Title: Proteome of mitochondria isolated from soybean root nodules (rows 1–160 of 2575)

Soybean (Glycine max) seedlings were inoculated with the nitrogen-fixing bacterium Sinorhizobium fredii. Mitochondria were purified on sucrose and Percoll gradients from root nodules harvested four weeks later. In these nodules, plant cells supply malate to the bacteroids in exchange for fixed nitrogen, which reshapes host carbon and energy metabolism. Proteins were quantified by data-independent acquisition and annotated mostly through Arabidopsis homologues.

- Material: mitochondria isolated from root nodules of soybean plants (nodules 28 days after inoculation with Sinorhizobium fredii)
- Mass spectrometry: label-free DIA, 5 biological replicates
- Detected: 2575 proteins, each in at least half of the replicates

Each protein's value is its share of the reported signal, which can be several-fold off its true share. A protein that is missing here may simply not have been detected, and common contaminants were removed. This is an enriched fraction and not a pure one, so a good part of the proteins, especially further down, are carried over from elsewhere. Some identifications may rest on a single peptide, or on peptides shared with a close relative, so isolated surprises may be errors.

Rank,Gene or accession,Protein id,Protein,Organism,Amount (%),Usual location
1,ATPB,P29685,"ATP synthase subunit beta, mitochondrial",Hevea brasiliensis,7.3,mitochondrion
2,ATPA,Q01915,"ATP synthase subunit alpha, mitochondrial",Glycine max,6.3,mitochondrion
3,AAC3,O49447,"ADP,ATP carrier protein 3, mitochondrial",Arabidopsis thaliana,4.3,mitochondrion
4,POR1,P42054,Outer plastidial membrane protein porin,Pisum sativum,2.7,plastid outer membrane
5,ANT1,O22342,"ADP,ATP carrier protein 1, mitochondrial",Gossypium hirsutum,2.2,mitochondrion
6,ADK-B,Q08480,Adenylate kinase 4,Oryza sativa,1.8,cytoplasm
7,ATPB,P19023,"ATP synthase subunit beta, mitochondrial",Zea mays,1.5,mitochondrion
8,QCR7-2,F4JWS8,"Cytochrome b-c1 complex subunit 7-2, mitochondrial",Arabidopsis thaliana,1.3,mitochondrion
9,MMDH,P17783,"Malate dehydrogenase, mitochondrial",Citrullus lanatus,1.3,mitochondrion
10,P42056,P42056,Mitochondrial outer membrane protein porin of 36 kDa,Solanum tuberosum,1.2,mitochondrion
11,ATPC,P26360,"ATP synthase subunit gamma, mitochondrial",Ipomoea batatas,1,mitochondrion
12,At2g21870,Q9SJ12,"Probable ATP synthase 24 kDa subunit, mitochondrial",Arabidopsis thaliana,0.99,mitochondrion
13,At5g55070,Q9FLQ4,"Dihydrolipoyllysine-residue succinyltransferase component of 2-oxoglutarate dehydrogenase complex 1, mitochondrial",Arabidopsis thaliana,0.99,mitochondrion
14,P52904,P52904,"Pyruvate dehydrogenase E1 component subunit beta, mitochondrial",Pisum sativum,0.92,mitochondrion
15,MPPbeta,Q42290,"Probable mitochondrial-processing peptidase subunit beta, mitochondrial",Arabidopsis thaliana,0.91,mitochondrion
16,P22778,P22778,"ATP synthase subunit O, mitochondrial",Ipomoea batatas,0.91,mitochondrion
17,At2g33220,O49313,NADH dehydrogenase [ubiquinone] 1 alpha subcomplex subunit 13-B,Arabidopsis thaliana,0.89,mitochondrion
18,MPT3,Q9FMU6,"Mitochondrial phosphate carrier protein 3, mitochondrial",Arabidopsis thaliana,0.89,mitochondrion
19,COX2,Q02226,"Cytochrome c oxidase subunit 2, mitochondrial",Glycine max,0.84,mitochondrion
20,COX5B-1,Q9LW15,"Cytochrome c oxidase subunit 5b-1, mitochondrial",Arabidopsis thaliana,0.81,mitochondrion
21,Q43644,Q43644,"NADH dehydrogenase [ubiquinone] iron-sulfur protein 1, mitochondrial",Solanum tuberosum,0.8,mitochondrion
22,-,-,,,0.78,
23,GAMMACA2,Q9C6B3,"Gamma carbonic anhydrase 2, mitochondrial",Arabidopsis thaliana,0.69,mitochondrion
24,PHB3,O04331,"Prohibitin-3, mitochondrial",Arabidopsis thaliana,0.69,cell membrane and mitochondrion
25,At3g52300,Q9FT52,"ATP synthase subunit d, mitochondrial",Arabidopsis thaliana,0.68,mitochondrion
26,DTC,Q9C5M0,Mitochondrial dicarboxylate/tricarboxylate transporter DTC,Arabidopsis thaliana,0.66,mitochondrion
27,RH48,Q9C8S9,Probable DEAD-box ATP-dependent RNA helicase 48,Arabidopsis thaliana,0.65,
28,MPP,P29677,Mitochondrial-processing peptidase subunit alpha,Solanum tuberosum,0.64,mitochondrion
29,NDPK3,O49203,"Nucleoside diphosphate kinase III, chloroplastic/mitochondrial",Arabidopsis thaliana,0.61,plastid and chloroplast
30,CIB22,Q945M1,NADH dehydrogenase [ubiquinone] 1 beta subcomplex subunit 9,Arabidopsis thaliana,0.6,mitochondrion
31,HSP1,P37900,"Heat shock 70 kDa protein, mitochondrial",Pisum sativum,0.6,mitochondrion
32,NAD9,Q95748,NADH dehydrogenase [ubiquinone] iron-sulfur protein 3,Arabidopsis thaliana,0.59,mitochondrion
33,CPN60-2,Q05046,"Chaperonin CPN60-2, mitochondrial",Cucurbita maxima,0.58,mitochondrion
34,P00052,P00052,Cytochrome c,Vigna radiata,0.57,mitochondrion
35,TUFA,Q9ZT91,"Elongation factor Tu, mitochondrial",Arabidopsis thaliana,0.57,mitochondrion
36,FLBR,Q41219,Leghemoglobin reductase,Glycine max,0.56,mitochondrion
37,GAMMACAL2,Q9SMN1,"Gamma carbonic anhydrase-like 2, mitochondrial",Arabidopsis thaliana,0.54,mitochondrion
38,CIT,P49298,"Citrate synthase, mitochondrial",Citrus maxima,0.54,mitochondrion
39,COX6A,Q9T070,"Cytochrome c oxidase subunit 6a, mitochondrial",Arabidopsis thaliana,0.53,mitochondrion
40,SHM2,Q94C74,"Serine hydroxymethyltransferase 2, mitochondrial",Arabidopsis thaliana,0.51,mitochondrion
41,SHM3,Q94JQ3,"Serine hydroxymethyltransferase 3, chloroplastic",Arabidopsis thaliana,0.5,plastid and chloroplast
42,P42055,P42055,Mitochondrial outer membrane protein porin of 34 kDa,Solanum tuberosum,0.5,mitochondrion
43,CBSX3,Q9LEV3,"CBS domain-containing protein CBSX3, mitochondrial",Arabidopsis thaliana,0.48,mitochondrion
44,IDH5,Q945K7,"Isocitrate dehydrogenase [NAD] catalytic subunit 5, mitochondrial",Arabidopsis thaliana,0.48,mitochondrion
45,At2g20360,Q9SK66,"NADH dehydrogenase [ubiquinone] 1 alpha subcomplex subunit 9, mitochondrial",Arabidopsis thaliana,0.46,mitochondrion
46,PHB1,O49460,"Prohibitin-1, mitochondrial",Arabidopsis thaliana,0.45,mitochondrion
47,CAS1,Q1KLZ2,"L-3-cyanoalanine synthase 1, mitochondrial",Malus domestica,0.45,mitochondrion
48,At4g02580,O22769,"NADH dehydrogenase [ubiquinone] flavoprotein 2, mitochondrial",Arabidopsis thaliana,0.45,mitochondrion
49,P34783,P34783,Glyceraldehyde-3-phosphate dehydrogenase,Atriplex nummularia,0.44,
50,At3g13930,Q8RWN9,"Dihydrolipoyllysine-residue acetyltransferase component 2 of pyruvate dehydrogenase complex, mitochondrial",Arabidopsis thaliana,0.43,mitochondrion
51,ACO3,Q9SIB9,"Aconitate hydratase 3, mitochondrial",Arabidopsis thaliana,0.43,mitochondrion and cytoplasm
52,CYC1-2,Q9FKS5,"Cytochrome c1 2, heme protein, mitochondrial",Arabidopsis thaliana,0.43,mitochondrion
53,HSP70,P26413,Heat shock 70 kDa protein,Glycine max,0.43,
54,NAD7,Q36450,NADH dehydrogenase [ubiquinone] iron-sulfur protein 2,Nicotiana sylvestris,0.42,mitochondrion
55,SDH1-1,O82663,"Succinate dehydrogenase [ubiquinone] flavoprotein subunit 1, mitochondrial",Arabidopsis thaliana,0.4,mitochondrion
56,Q40089,Q40089,"ATP synthase subunit delta', mitochondrial",Ipomoea batatas,0.39,mitochondrion
57,MTACP2,O80800,"Acyl carrier protein 2, mitochondrial",Arabidopsis thaliana,0.39,mitochondrion
58,P51132,P51132,"Cytochrome b-c1 complex subunit Rieske-2, mitochondrial",Nicotiana tabacum,0.38,mitochondrion
59,GABA-TP3,Q84P52,"Gamma aminobutyrate transaminase 3, chloroplastic",Solanum lycopersicum,0.38,plastid and chloroplast
60,FUM1,P93033,"Fumarate hydratase 1, mitochondrial",Arabidopsis thaliana,0.37,mitochondrion
61,COX6B-1,Q9S7L9,Cytochrome c oxidase subunit 6b-1,Arabidopsis thaliana,0.37,mitochondrion
62,GAPCP1,Q9SAJ6,"Glyceraldehyde-3-phosphate dehydrogenase GAPCP1, chloroplastic",Arabidopsis thaliana,0.36,plastid and chloroplast
63,SOD1,Q7M1R5,Superoxide dismutase [Cu-Zn],Glycine max,0.36,cytoplasm
64,P46269,P46269,Cytochrome b-c1 complex subunit 8,Solanum tuberosum,0.36,mitochondrion
65,ALDH5F1,Q9SAK4,"Succinate-semialdehyde dehydrogenase, mitochondrial",Arabidopsis thaliana,0.35,mitochondrion
66,IDH1,Q8LFC0,"Isocitrate dehydrogenase [NAD] regulatory subunit 1, mitochondrial",Arabidopsis thaliana,0.35,mitochondrion
67,SDH5,Q9SX77,"Succinate dehydrogenase subunit 5, mitochondrial",Arabidopsis thaliana,0.33,mitochondrion
68,GDCSP,P26969,"Glycine dehydrogenase (decarboxylating), mitochondrial",Pisum sativum,0.32,mitochondrion
69,GAMMACA1,Q9FWR5,"Gamma carbonic anhydrase 1, mitochondrial",Arabidopsis thaliana,0.32,mitochondrion
70,At5g08530,Q9FNN5,"NADH dehydrogenase [ubiquinone] flavoprotein 1, mitochondrial",Arabidopsis thaliana,0.32,mitochondrion
71,ND2,P93401,NADH-ubiquinone oxidoreductase chain 2,Oenothera berteroana,0.31,mitochondrion
72,At5g52840,Q9FLX7,"Probable NADH dehydrogenase [ubiquinone] 1 alpha subcomplex subunit 5, mitochondrial",Arabidopsis thaliana,0.3,mitochondrion
73,GDH2,O82179,"Glycine cleavage system H protein 2, mitochondrial",Arabidopsis thaliana,0.3,mitochondrion
74,ALDH2B4,Q9SU63,"Aldehyde dehydrogenase family 2 member B4, mitochondrial",Arabidopsis thaliana,0.29,mitochondrion
75,At3g47520,Q9SN86,"Malate dehydrogenase, chloroplastic",Arabidopsis thaliana,0.28,plastid and chloroplast
76,P48505,P48505,Ubiquinol-cytochrome c reductase complex 6.7 kDa protein,Solanum tuberosum,0.28,mitochondrion
77,SDH2-2,Q8LB02,"Succinate dehydrogenase [ubiquinone] iron-sulfur subunit 2, mitochondrial",Arabidopsis thaliana,0.26,mitochondrion
78,COX5B-2,Q9SSB8,"Cytochrome c oxidase subunit 5b-2, mitochondrial",Arabidopsis thaliana,0.25,mitochondrion
79,TOM40-1,Q9LHE5,Mitochondrial import receptor subunit TOM40-1,Arabidopsis thaliana,0.25,mitochondrion
80,PGDH1,O49485,"D-3-phosphoglycerate dehydrogenase 1, chloroplastic",Arabidopsis thaliana,0.23,plastid and chloroplast
81,P47905,P47905,Ubiquitin-ribosomal protein eS31 fusion protein,Lupinus albus,0.23,cytoplasm and nucleus
82,At1g16700,Q9FX83,"NADH dehydrogenase [ubiquinone] iron-sulfur protein 8-B, mitochondrial",Arabidopsis thaliana,0.23,mitochondrion
83,P46270,P46270,Cytochrome b-c1 complex subunit 9,Solanum tuberosum,0.23,mitochondrion
84,CBR2,P83291,NADH-cytochrome b5 reductase-like protein,Arabidopsis thaliana,0.23,mitochondrion
85,P42896,P42896,Enolase,Ricinus communis,0.23,cytoplasm
86,AATP1,Q39002,"ADP,ATP carrier protein 1, chloroplastic",Arabidopsis thaliana,0.22,plastid and chloroplast
87,GPT1,Q9M5A9,"Glucose-6-phosphate/phosphate translocator 1, chloroplastic",Arabidopsis thaliana,0.22,plastid and chloroplast
88,Q01899,Q01899,"Heat shock 70 kDa protein, mitochondrial",Phaseolus vulgaris,0.22,mitochondrion
89,CPN10,P34893,"10 kDa chaperonin, mitochondrial",Arabidopsis thaliana,0.21,mitochondrion
90,MORF8,Q9LKA5,"Multiple organellar RNA editing factor 8, chloroplastic/mitochondrial",Arabidopsis thaliana,0.2,mitochondrion and plastid
91,RBG3,Q9FNR1,"Glycine-rich RNA-binding protein 3, mitochondrial",Arabidopsis thaliana,0.2,mitochondrion
92,P52902,P52902,"Pyruvate dehydrogenase E1 component subunit alpha, mitochondrial",Pisum sativum,0.2,mitochondrion
93,TOM20,P92792,Mitochondrial import receptor subunit TOM20,Solanum tuberosum,0.19,mitochondrion
94,RER4,Q94CJ5,"Protein RETICULATA-RELATED 4, chloroplastic",Arabidopsis thaliana,0.18,plastid and chloroplast
95,MPC4,O49636,Mitochondrial pyruvate carrier 4,Arabidopsis thaliana,0.18,mitochondrion
96,MIRO1,Q8RXF8,Mitochondrial Rho GTPase 1,Arabidopsis thaliana,0.18,mitochondrion
97,SDH6,Q941A6,"Succinate dehydrogenase subunit 6, mitochondrial",Arabidopsis thaliana,0.18,mitochondrion
98,At5g18800,Q8LGE7,NADH dehydrogenase [ubiquinone] 1 alpha subcomplex subunit 8-B,Arabidopsis thaliana,0.18,mitochondrion
99,PHB4,Q9LK25,"Prohibitin-4, mitochondrial",Arabidopsis thaliana,0.18,mitochondrion
100,GDH1,Q43314,Glutamate dehydrogenase 1,Arabidopsis thaliana,0.18,
101,P80572,P80572,Alcohol dehydrogenase class-3,Pisum sativum,0.17,cytoplasm
102,SDH7B,Q3E870,"Succinate dehydrogenase subunit 7B, mitochondrial",Arabidopsis thaliana,0.17,mitochondrion
103,Q02921,Q02921,Early nodulin-93,Glycine max,0.17,membrane
104,P08927,P08927,"RuBisCO large subunit-binding protein subunit beta, chloroplastic",Pisum sativum,0.16,plastid and chloroplast
105,BOU,Q93XM7,Mitochondrial carnitine/acylcarnitine carrier-like protein,Arabidopsis thaliana,0.16,mitochondrion
106,MS1,O50008,5-methyltetrahydropteroyltriglutamate--homocysteine methyltransferase 1,Arabidopsis thaliana,0.16,cytoplasm and cytosol
107,P08995,P08995,Nodulin-26,Glycine max,0.16,symbiosome and peribacteroid membrane
108,GLO1,Q9LRR9,Glycolate oxidase 1,Arabidopsis thaliana,0.16,peroxisome
109,GDCST,P49364,"Aminomethyltransferase, mitochondrial",Pisum sativum,0.16,mitochondrion
110,Q43432,Q43432,V-type proton ATPase subunit B 1,Gossypium hirsutum,0.15,
111,PED1,Q56WD9,"3-ketoacyl-CoA thiolase 2, peroxisomal",Arabidopsis thaliana,0.15,peroxisome and glyoxysome
112,At3g03100,Q9M9M9,Probable NADH dehydrogenase [ubiquinone] 1 alpha subcomplex subunit 12,Arabidopsis thaliana,0.15,mitochondrion
113,LB1,P02237,Leghemoglobin 1,Glycine max,0.15,cytoplasm and cytosol
114,RBG2,Q9SVM8,"Glycine-rich RNA-binding protein 2, mitochondrial",Arabidopsis thaliana,0.15,mitochondrion and secreted
115,HSP90-6,F4JFN3,"Heat shock protein 90-6, mitochondrial",Arabidopsis thaliana,0.15,mitochondrion
116,VDAC2,Q9FJX3,Mitochondrial outer membrane protein porin 2,Arabidopsis thaliana,0.15,mitochondrion
117,STR1,O64530,"Thiosulfate/3-mercaptopyruvate sulfurtransferase 1, mitochondrial",Arabidopsis thaliana,0.15,mitochondrion
118,CAT1,P29756,Catalase-1/2,Glycine max,0.14,cytoplasm and cytosol
119,SODA,P27084,"Superoxide dismutase [Mn], mitochondrial",Pisum sativum,0.14,mitochondrion
120,At1g80270,Q9C977,"Pentatricopeptide repeat-containing protein At1g80270, mitochondrial",Arabidopsis thaliana,0.14,mitochondrion
121,FOLD4,O65271,"Bifunctional protein FolD 4, chloroplastic",Arabidopsis thaliana,0.14,plastid and chloroplast
122,PRS1,Q42581,"Ribose-phosphate pyrophosphokinase 1, chloroplastic",Arabidopsis thaliana,0.14,plastid and chloroplast
123,KIN4A,A0A068FIK2,Kinesin-like protein KIN-4A,Gossypium hirsutum,0.14,cytoplasm
124,FRO1,Q9FJW4,"NADH dehydrogenase [ubiquinone] iron-sulfur protein 4, mitochondrial",Arabidopsis thaliana,0.13,mitochondrion
125,LTA3,Q0WQF7,"Dihydrolipoyllysine-residue acetyltransferase component 1 of pyruvate dehydrogenase complex, mitochondrial",Arabidopsis thaliana,0.13,mitochondrion
126,At5g11770,Q42577,"NADH dehydrogenase [ubiquinone] iron-sulfur protein 7, mitochondrial",Arabidopsis thaliana,0.13,mitochondrion
127,TEFS1,P25698,Elongation factor 1-alpha,Glycine max,0.13,cytoplasm
128,At2g47690,O82238,NADH dehydrogenase [ubiquinone] iron-sulfur protein 5-A,Arabidopsis thaliana,0.13,mitochondrion
129,P62785,P62785,Histone H4 variant TH011,Triticum aestivum,0.12,nucleus and chromosome
130,APX3,Q42564,L-ascorbate peroxidase 3,Arabidopsis thaliana,0.12,peroxisome and glyoxysome membrane
131,TIM9,Q9XGX7,Mitochondrial import inner membrane translocase subunit Tim9,Oryza sativa,0.12,mitochondrion
132,Os06g0486800,Q9SXP2,"Formate dehydrogenase 1, mitochondrial",Oryza sativa,0.12,mitochondrion
133,TIM13,Q9XGY5,Mitochondrial import inner membrane translocase subunit Tim13,Oryza sativa,0.11,mitochondrion
134,ALDH6B2,Q0WM29,"Methylmalonate-semialdehyde dehydrogenase [acylating], mitochondrial",Arabidopsis thaliana,0.11,mitochondrion
135,HIR1,Q5GI04,Hypersensitive-induced reaction 1 protein,Capsicum annuum,0.11,
136,At3g08610,Q9C9Z5,NADH dehydrogenase [ubiquinone] 1 alpha subcomplex subunit 1,Arabidopsis thaliana,0.11,mitochondrion
137,ADNT1,O04619,Mitochondrial adenine nucleotide transporter ADNT1,Arabidopsis thaliana,0.11,mitochondrion
138,NDB2,Q94BV7,"External alternative NAD(P)H-ubiquinone oxidoreductase B2, mitochondrial",Arabidopsis thaliana,0.11,mitochondrion and peroxisome
139,At5g47890,Q9FIJ2,NADH dehydrogenase [ubiquinone] 1 alpha subcomplex subunit 2,Arabidopsis thaliana,0.11,mitochondrion
140,BIP5,Q03685,Luminal-binding protein 5,Nicotiana tabacum,0.11,endoplasmic reticulum
141,P13548,P13548,V-type proton ATPase catalytic subunit A,Vigna radiata,0.1,
142,VDAC6,Q10S27,Mitochondrial outer membrane protein porin 6,Oryza sativa,0.1,mitochondrion
143,HIR1,Q6ZIV7,Hypersensitive-induced response protein 1,Oryza sativa,0.1,cell membrane
144,CYTC-2,Q9T0G2,Cytochrome c-2,Arabidopsis thaliana,0.1,mitochondrion
145,P49299,P49299,"Citrate synthase, glyoxysomal",Cucurbita maxima,0.1,glyoxysome
146,CDC48E,Q9LZF6,Cell division control protein 48 homolog E,Arabidopsis thaliana,0.1,nucleus and cytoplasm
147,ALAAT2,Q9LDV4,"Alanine aminotransferase 2, mitochondrial",Arabidopsis thaliana,0.099,mitochondrion
148,P08926,P08926,"RuBisCO large subunit-binding protein subunit alpha, chloroplastic",Pisum sativum,0.098,plastid and chloroplast
149,Q43077,Q43077,Primary amine oxidase,Pisum sativum,0.098,
150,BT1,Q9SUV1,"Adenine nucleotide transporter BT1, chloroplastic/mitochondrial",Arabidopsis thaliana,0.096,plastid and chloroplast
151,At2g39795,Q8W487,"Uncharacterized protein At2g39795, mitochondrial",Arabidopsis thaliana,0.096,mitochondrion
152,PUR7,Q07463,"Phosphoribosylaminoimidazole-succinocarboxamide synthase, chloroplastic",Vigna aconitifolia,0.095,plastid and chloroplast
153,PUR5,P52424,"Phosphoribosylformylglycinamidine cyclo-ligase, chloroplastic/mitochondrial",Vigna unguiculata,0.094,plastid and chloroplast
154,PMD2,Q9SHJ6,Peroxisomal and mitochondrial division factor 2,Arabidopsis thaliana,0.094,mitochondrion
155,GLDH,Q9SU56,"L-galactono-1,4-lactone dehydrogenase, mitochondrial",Arabidopsis thaliana,0.093,mitochondrion
156,TUBB1,P37392,Tubulin beta-1 chain,Lupinus albus,0.092,cytoplasm and cytoskeleton
157,AIM1,Q9ZPI6,Peroxisomal fatty acid beta-oxidation multifunctional protein AIM1,Arabidopsis thaliana,0.092,peroxisome
158,PUR3,P52423,"Phosphoribosylglycinamide formyltransferase, chloroplastic",Vigna unguiculata,0.091,plastid and chloroplast
159,HXK1,Q9SEK3,Hexokinase-1,Spinacia oleracea,0.091,plastid and chloroplast
160,At5g47570,Q9FGK0,"NADH dehydrogenase [ubiquinone] 1 beta subcomplex subunit 8, mitochondrial",Arabidopsis thaliana,0.09,mitochondrion

ATP synthase subunits, ADP/ATP carriers, porins and respiratory chain subunits dominate, as in any mitochondrial fraction. Serine hydroxymethyltransferases also appear among the more abundant proteins, consistent with the active purine and ureide metabolism of nodules.